# Pleurotus ostreatus PLEOSDRAFT_1090711 Stress protein DDR48

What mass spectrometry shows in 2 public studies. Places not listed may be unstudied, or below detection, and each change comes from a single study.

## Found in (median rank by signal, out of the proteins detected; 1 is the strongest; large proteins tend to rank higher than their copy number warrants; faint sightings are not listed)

- cultured cells — no. 1500 of 3500 (2 studies, 1200 to 1800)

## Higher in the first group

- 70% glucose/30% xylose vs glucose only as carbon source — Pleurotus ostreatus mycelium grown in submerged culture — 2-fold (n=2)
- 30% glucose/70% xylose vs glucose only as carbon source — Pleurotus ostreatus mycelium grown in submerged culture — 1.5-fold (n=2)